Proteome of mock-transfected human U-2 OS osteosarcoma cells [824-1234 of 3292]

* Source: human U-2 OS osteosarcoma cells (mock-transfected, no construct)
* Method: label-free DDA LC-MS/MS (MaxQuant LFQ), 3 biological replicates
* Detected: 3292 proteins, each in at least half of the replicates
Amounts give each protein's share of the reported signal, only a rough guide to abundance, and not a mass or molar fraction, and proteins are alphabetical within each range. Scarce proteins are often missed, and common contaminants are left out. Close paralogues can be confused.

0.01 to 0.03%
ACOT1 (Acyl-coenzyme A thioesterase 1); ACOT7 (Cytosolic acyl coenzyme A thioester hydrolase); ACOX1 (Peroxisomal acyl-coenzyme A oxidase 1); ACP1 (Low molecular weight phosphotyrosine protein phosphatase); ACSL3 (Fatty acid CoA ligase Acsl3); ADISSP (Adipose-secreted signaling protein); ADK (Adenosine kinase); ADRM1 (Proteasomal ubiquitin receptor ADRM1); ADSS2 (Adenylosuccinate synthetase isozyme 2); AGK (Acylglycerol kinase, mitochondrial); AGPS (Alkyldihydroxyacetonephosphate synthase, peroxisomal); AHCYL1 (S-adenosylhomocysteine hydrolase-like protein 1); AIMP2 (Aminoacyl tRNA synthase complex-interacting multifunctional protein 2); ALDH9A1 (4-trimethylaminobutyraldehyde dehydrogenase); ANXA4 (Annexin A4); AP1B1 (AP-1 complex subunit beta-1); AP1G1 (AP-1 complex subunit gamma-1); AP1M1 (AP-1 complex subunit mu-1); AP2A1 (AP-2 complex subunit alpha-1); AP2S1 (AP-2 complex subunit sigma); AP3M1 (AP-3 complex subunit mu-1); APOBEC3B (DNA dC->dU-editing enzyme APOBEC-3B); ARCN1 (Coatomer subunit delta); ARL8B (ADP-ribosylation factor-like protein 8B); ARPC1A (Actin-related protein 2/3 complex subunit 1A); ARPC5L (Actin-related protein 2/3 complex subunit 5-like protein); ASPH (Aspartyl/asparaginyl beta-hydroxylase); ATL3 (Atlastin-3); ATP1B1 (Sodium/potassium-transporting ATPase subunit beta-1); ATP1B3 (Sodium/potassium-transporting ATPase subunit beta-3).
ATP2A2 (Sarcoplasmic/endoplasmic reticulum calcium ATPase 2); ATP5F1C (ATP synthase F(1) complex subunit gamma, mitochondrial); ATP5MG (ATP synthase F(0) complex subunit g, mitochondrial); ATP5MK (ATP synthase F(0) complex subunit k, mitochondrial); ATP5PB (ATP synthase peripheral stalk subunit b, mitochondrial); BLVRA (Biliverdin reductase A); BMS1 (Ribosome biogenesis protein BMS1 homolog); CALD1 (Caldesmon); CALU (Calumenin); CAND1 (Cullin-associated NEDD8-dissociated protein 1); CARM1 (Histone-arginine methyltransferase CARM1); CARS1 (Cysteine--tRNA ligase, cytoplasmic); CCAR2 (Cell cycle and apoptosis regulator protein 2); CD151 (CD151 antigen); CD276 (CD276 antigen); CD40 (Tumor necrosis factor receptor superfamily member 5); CD63 (CD63 antigen); CD81 (CD81 antigen); CD9 (CD9 antigen); CDC5L (Cell division cycle 5-like protein); CDK1 (Cyclin-dependent kinase 1); CELF1 (CUGBP Elav-like family member 1); CFL2 (Cofilin-2); CHMP4B (Charged multivesicular body protein 4b); CIAO1 (Probable cytosolic iron-sulfur protein assembly protein CIAO1); CIRBP (Cold-inducible RNA-binding protein); CISD2 (CDGSH iron-sulfur domain-containing protein 2); CKS1B (Cyclin-dependent kinases regulatory subunit 1); CLIP1 (CAP-Gly domain-containing linker protein 1); CNN1 (Calponin-1).
CNPY2 (Protein canopy homolog 2); COLGALT1 (Procollagen galactosyltransferase 1); COMT (Catechol O-methyltransferase); COPE (Coatomer subunit epsilon); COPS2 (COP9 signalosome complex subunit 2); COPS6 (COP9 signalosome complex subunit 6); COPS8 (COP9 signalosome complex subunit 8); CORO1B (Coronin-1B); COX6C (Cytochrome c oxidase subunit 6C); CPOX (Oxygen-dependent coproporphyrinogen-III oxidase, mitochondrial); CPSF3 (Cleavage and polyadenylation specificity factor subunit 3); CSTF1 (Cleavage stimulation factor subunit 1); CTBP2 (C-terminal-binding protein 2); CTNNB1 (Catenin beta-1); CTSA (Lysosomal protective protein); CTSC (Dipeptidyl peptidase 1); CTSZ (Cathepsin Z); CUL2 (Cullin-2); CZIB (CXXC motif containing zinc binding protein); DAZAP1 (DAZ-associated protein 1); DBI (Acyl-CoA-binding protein); DBNL (Drebrin-like protein); DCTN1 (Dynactin subunit 1); DDAH2 (Putative hydrolase DDAH2); DDX46 (Probable ATP-dependent RNA helicase DDX46); DECR1 (2,4-dienoyl-CoA reductase [(3E)-enoyl-CoA-producing], mitochondrial); DEK (Protein DEK); DHX8 (ATP-dependent RNA helicase DHX8); DKC1 (H/ACA ribonucleoprotein complex subunit DKC1); DLAT (Dihydrolipoyllysine-residue acetyltransferase component of pyruvate dehydrogenase complex, mitochondrial).
DLD (Dihydrolipoyl dehydrogenase, mitochondrial); DNAJB11 (DnaJ homolog subfamily B member 11); DNM1L (Dynamin-1-like protein); DPP3 (Dipeptidyl peptidase 3); DPYSL3 (Dihydropyrimidinase-related protein 3); DRG1 (Developmentally-regulated GTP-binding protein 1); DTX3L (E3 ubiquitin-protein ligase DTX3L); DYNLT1 (Dynein light chain Tctex-type 1); ECH1 (Delta(3,5)-Delta(2,4)-dienoyl-CoA isomerase, mitochondrial); ECHS1 (Enoyl-CoA hydratase, mitochondrial); ECI1 (Enoyl-CoA delta isomerase 1, mitochondrial); EIF1AX/EIF1AY (Eukaryotic translation initiation factor 1A, X-chromosomal); EIF2B1 (Translation initiation factor eIF2B subunit alpha); EIF2S2 (Eukaryotic translation initiation factor 2 subunit 2); EIF4A2 (Eukaryotic initiation factor 4A-II); EIF4G2 (Eukaryotic translation initiation factor 4 gamma 2); ELOB (Elongin-B); ELOVL5 (Very long chain fatty acid elongase 5); EMC1 (ER membrane protein complex subunit 1); ENAH (Protein enabled homolog); ENOPH1 (Enolase-phosphatase E1); ENY2 (Transcription and mRNA export factor ENY2); EPHX1 (Epoxide hydrolase 1); ERC1 (ELKS/Rab6-interacting/CAST family member 1); ETFA (Electron transfer flavoprotein subunit alpha, mitochondrial); ETFB (Electron transfer flavoprotein subunit beta); ETHE1 (Persulfide dioxygenase ETHE1, mitochondrial); FAF2 (FAS-associated factor 2); FAH (Fumarylacetoacetase); FAM98A (Protein FAM98A).
FDPS (Farnesyl pyrophosphate synthase); FDXR (NADPH:adrenodoxin oxidoreductase, mitochondrial); FKBP2 (Peptidyl-prolyl cis-trans isomerase FKBP2); FKBP9 (Peptidyl-prolyl cis-trans isomerase FKBP9); FLII (Protein flightless-1 homolog); G3BP2 (Ras GTPase-activating protein-binding protein 2); GBE1 (1,4-alpha-glucan-branching enzyme); GET3 (ATPase GET3); GGCT (Gamma-glutamylcyclotransferase); GGH (Gamma-glutamyl hydrolase); GLG1 (Golgi apparatus protein 1); GLOD4 (Glyoxalase domain-containing protein 4); GLS (Glutaminase kidney isoform, mitochondrial); GMPS (GMP synthase [glutamine-hydrolyzing]); GNAI3 (Guanine nucleotide-binding protein G(i) subunit alpha-3); GNB4 (Guanine nucleotide-binding protein subunit beta-4); GNPDA1 (Glucosamine-6-phosphate deaminase 1); GNS (N-acetylglucosamine-6-sulfatase); GOLGA3 (Golgin subfamily A member 3); GORASP2 (Golgi reassembly-stacking protein 2); GPD2 (Glycerol-3-phosphate dehydrogenase, mitochondrial); GPHN (Gephyrin); GPS1 (COP9 signalosome complex subunit 1); GRB2 (Growth factor receptor-bound protein 2); GRSF1 (G-rich sequence factor 1); GRWD1 (Glutamate-rich WD repeat-containing protein 1); GSN (Gelsolin); GSTM3 (Glutathione S-transferase Mu 3); GSTZ1 (Maleylacetoacetate isomerase); HADH (Hydroxyacyl-coenzyme A dehydrogenase, mitochondrial).
HCFC1 (Host cell factor 1); HDAC1 (Histone deacetylase 1); HDLBP (Vigilin); HEATR1 (HEAT repeat-containing protein 1); HEBP1 (Heme-binding protein 1); HNRNPH2 (Heterogeneous nuclear ribonucleoprotein H2); HNRNPUL2 (Heterogeneous nuclear ribonucleoprotein U-like protein 2); HPRT1 (Hypoxanthine-guanine phosphoribosyltransferase); HSD17B11 (Estradiol 17-beta-dehydrogenase 11); HSD17B4 (Peroxisomal multifunctional enzyme type 2); HSPBP1 (Hsp70-binding protein 1); IDH3A (Isocitrate dehydrogenase [NAD] subunit alpha, mitochondrial); IFT25 (Intraflagellar transport protein 25 homolog); IGF2R (Cation-independent mannose-6-phosphate receptor); IKBIP (Inhibitor of nuclear factor kappa-B kinase-interacting protein); IMPA1 (Inositol monophosphatase 1); INPPL1 (Phosphatidylinositol 3,4,5-trisphosphate 5-phosphatase 2); ITGAV (Integrin alpha-V); KPNA3 (Importin subunit alpha-4); LAMP2 (Lysosome-associated membrane glycoprotein 2); LANCL1 (Glutathione S-transferase LANCL1); LANCL2 (LanC-like protein 2); LARS1 (Leucine--tRNA ligase, cytoplasmic); LBR (Delta(14)-sterol reductase LBR); LGALS3 (Galectin-3); LMAN2L (VIP36-like protein); LSM2 (U6 snRNA-associated Sm-like protein LSm2); LSM4 (U6 snRNA-associated Sm-like protein LSm4); LYPLA1 (Acyl-protein thioesterase 1); MAGED2 (Melanoma-associated antigen D2).
MAP1LC3B2/MAP1LC3B (Microtubule-associated protein 1 light chain 3 beta 2); MCM7 (DNA replication licensing factor MCM7); MCMBP (Mini-chromosome maintenance complex-binding protein); MCTS1 (Malignant T-cell-amplified sequence 1); MEMO1 (Protein MEMO1); MGST3 (Glutathione S-transferase 3, mitochondrial); MOB1A/MOB1B (MOB kinase activator 1A); MOGS (Mannosyl-oligosaccharide glucosidase); MPST (3-mercaptopyruvate sulfurtransferase); MSH6 (DNA mismatch repair protein Msh6); MT-CO1 (Cytochrome c oxidase subunit 1); MTOR (Serine/threonine-protein kinase mTOR); MYG1 (MYG1 exonuclease); MYL1/MYL3 (Myosin light chain 1/3, skeletal muscle isoform); MYO1C (Unconventional myosin-Ic); MYOF (Myoferlin); NAA15 (N-alpha-acetyltransferase 15, NatA auxiliary subunit); NAA50 (N-alpha-acetyltransferase 50); NAGK (N-acetyl-D-glucosamine kinase); NAXE (NAD(P)H-hydrate epimerase); NCSTN (Nicastrin); NDUFA8 (NADH dehydrogenase [ubiquinone] 1 alpha subcomplex subunit 8); NDUFS1 (NADH-ubiquinone oxidoreductase 75 kDa subunit, mitochondrial); NDUFS2 (NADH dehydrogenase [ubiquinone] iron-sulfur protein 2, mitochondrial); NES (Nestin); NHERF1 (Na(+)/H(+) exchange regulatory cofactor NHE-RF1); NKRF (NF-kappa-B-repressing factor); NOP58 (Nucleolar protein 58); NOSTRIN (Nostrin); NPEPPS (Puromycin-sensitive aminopeptidase).
NPLOC4 (Nuclear protein localization protein 4 homolog); NPM3 (Nucleoplasmin-3); NPTN (Neuroplastin); NRAS (GTPase NRas); NRBP1 (Nuclear receptor-binding protein); NRDC (Nardilysin); NSDHL (Sterol-4-alpha-carboxylate 3-dehydrogenase, decarboxylating); NUDCD1 (NudC domain-containing protein 1); OPA1 (Dynamin-like GTPase OPA1, mitochondrial); OSTF1 (Osteoclast-stimulating factor 1); OTUB1 (Ubiquitin thioesterase OTUB1); P3H1 (Prolyl 3-hydroxylase 1); P4HA2 (Prolyl 4-hydroxylase subunit alpha-2); PACSIN2 (Protein kinase C and casein kinase substrate in neurons protein 2); PAFAH1B1 (Platelet-activating factor acetylhydrolase IB subunit beta); PAIP1 (Polyadenylate-binding protein-interacting protein 1); PALLD (Palladin); PBDC1 (Protein PBDC1); PDHA1 (Pyruvate dehydrogenase E1 component subunit alpha, somatic form, mitochondrial); PDHB (Pyruvate dehydrogenase E1 component subunit beta, mitochondrial); PDLIM7 (PDZ and LIM domain protein 7); PFAS (Phosphoribosylformylglycinamidine synthase); PFDN1 (Prefoldin subunit 1); PFKP (ATP-dependent 6-phosphofructokinase, platelet type); PGM1 (Phosphoglucomutase-1); PGM2 (Phosphopentomutase); PGRMC2 (Membrane-associated progesterone receptor component 2); PHB2 (Prohibitin-2); PHF5A (PHD finger-like domain-containing protein 5A); PHPT1 (14 kDa phosphohistidine phosphatase).
PIN1 (Peptidyl-prolyl cis-trans isomerase NIMA-interacting 1); PIN4 (Peptidyl-prolyl cis-trans isomerase NIMA-interacting 4); PITPNA (Phosphatidylinositol transfer protein alpha isoform); PLAA (Phospholipase A-2-activating protein); PLPBP (Pyridoxal phosphate homeostasis protein); PLRG1 (Pleiotropic regulator 1); PLS3 (Plastin-3); PMPCA (Mitochondrial-processing peptidase subunit alpha); PODXL (Podocalyxin); POFUT1 (GDP-fucose protein O-fucosyltransferase 1); POLA1 (DNA polymerase alpha catalytic subunit); POLR2B (DNA-directed RNA polymerase II subunit RPB2); POLR2H (DNA-directed RNA polymerases I, II, and III subunit RPABC3); POR (NADPH--cytochrome P450 reductase); PPAT (Amidophosphoribosyltransferase); PPIH (Peptidyl-prolyl cis-trans isomerase H); PPM1B (Protein phosphatase 1B); PPM1G (Protein phosphatase 1G); PPP1R7 (Protein phosphatase 1 regulatory subunit 7); PPP2R2A (Serine/threonine-protein phosphatase 2A 55 kDa regulatory subunit B alpha isoform); PPP3CA (Protein phosphatase 3 catalytic subunit alpha); PPP4C (Serine/threonine-protein phosphatase 4 catalytic subunit); PPP5C (Serine/threonine-protein phosphatase 5); PREP (Prolyl endopeptidase); PRKCA (Protein kinase C alpha type); PRPF40A (Pre-mRNA-processing factor 40 homolog A); PRPS1 (Ribose-phosphate pyrophosphokinase 1); PSIP1 (PC4 and SFRS1-interacting protein); PSMC4 (26S proteasome regulatory subunit 6B); PSMD14 (26S proteasome non-ATPase regulatory subunit 14).
PSPC1 (Paraspeckle component 1); PSPH (Phosphoserine phosphatase); PTRH2 (Peptidyl-tRNA hydrolase 2, mitochondrial); PYGB (Glycogen phosphorylase, brain form); RAB13 (Ras-related protein Rab-13); RAB14 (Ras-related protein Rab-14); RAB1B (Ras-related protein Rab-1B); RAE1 (mRNA export factor RAE1); RALA (Ras-related protein Ral-A); RAP1A (Ras-related protein Rap-1A); RARS1 (Arginine--tRNA ligase, cytoplasmic); RAVER1 (Ribonucleoprotein PTB-binding 1); RBX1 (E3 ubiquitin-protein ligase RBX1); RCN1 (Reticulocalbin-1); RDH11 (Retinol dehydrogenase 11); RDX (Radixin); RNMT (mRNA cap guanine-N(7) methyltransferase); RNPEP (Aminopeptidase B); RPA2 (Replication protein A 32 kDa subunit); RPA3 (Replication protein A 14 kDa subunit); RPIA (Ribose-5-phosphate isomerase); RPL17 (Large ribosomal subunit protein uL22); RPL23A (Large ribosomal subunit protein uL23); RPL31 (Large ribosomal subunit protein eL31); RRBP1 (Ribosome-binding protein 1); RRM2 (Ribonucleoside-diphosphate reductase subunit M2); RSU1 (Ras suppressor protein 1); RUVBL2 (RuvB-like 2); SAFB (Scaffold attachment factor B1); SBDS (Ribosome maturation protein SBDS).
SCP2 (Sterol carrier protein 2); SDHA (Succinate dehydrogenase [ubiquinone] flavoprotein subunit, mitochondrial); SDHB (Succinate dehydrogenase [ubiquinone] iron-sulfur subunit, mitochondrial); SEC11A (Signal peptidase complex catalytic subunit SEC11A); SEC23A (Protein transport protein Sec23A); SEC23IP (SEC23-interacting protein); SEC31A (Protein transport protein Sec31A); SEH1L (Nucleoporin SEH1); SERBP1 (SERPINE1 mRNA-binding protein 1); SF3A1 (Splicing factor 3A subunit 1); SF3A2 (Splicing factor 3A subunit 2); SFXN1 (Sideroflexin-1); SGPL1 (Sphingosine-1-phosphate lyase 1); SKIC8 (Superkiller complex protein 8); SLC16A1 (Monocarboxylate transporter 1); SLC25A1 (Tricarboxylate transport protein, mitochondrial); SLC25A10 (Mitochondrial dicarboxylate carrier); SLC2A1 (Solute carrier family 2, facilitated glucose transporter member 1); SLC39A14 (Metal cation symporter ZIP14); SMARCA5 (SWI/SNF-related matrix-associated actin-dependent regulator of chromatin subfamily A member 5); SMARCC1 (SWI/SNF complex subunit SMARCC1); SMARCC2 (SWI/SNF complex subunit SMARCC2); SMC1A (Structural maintenance of chromosomes protein 1A); SMC2 (Structural maintenance of chromosomes protein 2); SMC3 (Structural maintenance of chromosomes protein 3); SMCHD1 (Structural maintenance of chromosomes flexible hinge domain-containing protein 1); SMG1 (Serine/threonine-protein kinase SMG1); SMG8 (Nonsense-mediated mRNA decay factor SMG8); SMU1 (WD40 repeat-containing protein SMU1); SMYD5 (Protein-lysine N-trimethyltransferase SMYD5).
SNRPA1 (U2 small nuclear ribonucleoprotein A'); SNRPC (U1 small nuclear ribonucleoprotein C); SNU13 (NHP2-like protein 1); SPCS3 (Signal peptidase complex subunit 3); SRI (Sorcin); SRM (Spermidine synthase); SRP14 (Signal recognition particle 14 kDa protein); SRP19 (Signal recognition particle 19 kDa protein); SRPRB (Signal recognition particle receptor subunit beta); SRRM1 (Serine/arginine repetitive matrix protein 1); SRSF6 (Serine/arginine-rich splicing factor 6); SSBP1 (Single-stranded DNA-binding protein, mitochondrial); STT3A (Dolichyl-diphosphooligosaccharide--protein glycosyltransferase subunit STT3A); SUMF2 (Inactive C-alpha-formylglycine-generating enzyme 2); SUPT5H (Transcription elongation factor SPT5); TATDN1 (Deoxyribonuclease TATDN1); TBC1D9B (TBC1 domain family member 9B); TBRG4 (FAST kinase domain-containing protein 4); TFAM (Transcription factor A, mitochondrial); THOC6 (THO complex subunit 6); THOP1 (Thimet oligopeptidase); THY1 (Thy-1 membrane glycoprotein); TIMM17B (Mitochondrial import inner membrane translocase subunit Tim17-B); TIMM44 (Mitochondrial import inner membrane translocase subunit TIM44); TJP1 (Tight junction protein 1); TK1 (Thymidine kinase, cytosolic); TM9SF3 (Transmembrane 9 superfamily member 3); TMA7 (Translation machinery-associated protein 7); TMCO1 (Calcium load-activated calcium channel); TMEM109 (Voltage-gated monoatomic cation channel TMEM109).
TMEM14C (Transmembrane protein 14C); TMEM33 (Transmembrane protein 33); TMOD3 (Tropomodulin-3); TMPO (Lamina-associated polypeptide 2, isoform alpha); TOMM34 (Mitochondrial import receptor subunit TOM34); TOP1 (DNA topoisomerase 1); TOP2A (DNA topoisomerase 2-alpha); TP53I3 (Quinone oxidoreductase PIG3); TPP1 (Tripeptidyl-peptidase 1); TRAP1 (Heat shock protein 75 kDa, mitochondrial); TRIM25 (E3 ubiquitin/ISG15 ligase TRIM25); TSFM (Elongation factor Ts, mitochondrial); TTN (Titin); TUBB3 (Tubulin beta-3 chain); TUBB6 (Tubulin beta-6 chain); TXLNA (Alpha-taxilin); TXNDC12 (Thioredoxin domain-containing protein 12); U2AF1 (Splicing factor U2AF 35 kDa subunit); UBA2 (SUMO-activating enzyme subunit 2); UBA3 (NEDD8-activating enzyme E1 catalytic subunit); UBA6 (Ubiquitin-like modifier-activating enzyme 6); UBE2E2 (Ubiquitin-conjugating enzyme E2 E2); UBE2O ((E3-independent) E2 ubiquitin-conjugating enzyme); UBE2Z (Ubiquitin-conjugating enzyme E2 Z); UBQLN1 (Ubiquilin-1); UFD1 (Ubiquitin recognition factor in ER-associated degradation protein 1); UGDH (UDP-glucose 6-dehydrogenase); UMPS (Uridine 5'-monophosphate synthase); UPF1 (Regulator of nonsense transcripts 1); UPF2 (Regulator of nonsense transcripts 2).
UQCR10 (Cytochrome b-c1 complex subunit 9); UQCRB (Cytochrome b-c1 complex subunit 7); UQCRC1 (Cytochrome b-c1 complex subunit 1, mitochondrial); VAPB (Vesicle-associated membrane protein-associated protein B/C); VMP1 (Vacuole membrane protein 1); VPS26A (Vacuolar protein sorting-associated protein 26A); VPS29 (Vacuolar protein sorting-associated protein 29); VPS35 (Vacuolar protein sorting-associated protein 35); VPS4B (Vacuolar protein sorting-associated protein 4B); WBP11 (WW domain-binding protein 11); WDFY1 (WD repeat and FYVE domain-containing protein 1); WDR12 (Ribosome biogenesis protein WDR12); WDR5 (WD repeat-containing protein 5); WDR82 (WD repeat-containing protein 82); XPNPEP1 (Xaa-Pro aminopeptidase 1); XRN2 (5'-3' exoribonuclease 2); YKT6 (Synaptobrevin homolog YKT6); ZC3H15 (Zinc finger CCCH domain-containing protein 15); ZFR (Zinc finger RNA-binding protein); ZNF207 (BUB3-interacting and GLEBS motif-containing protein ZNF207); ZYX (Zyxin).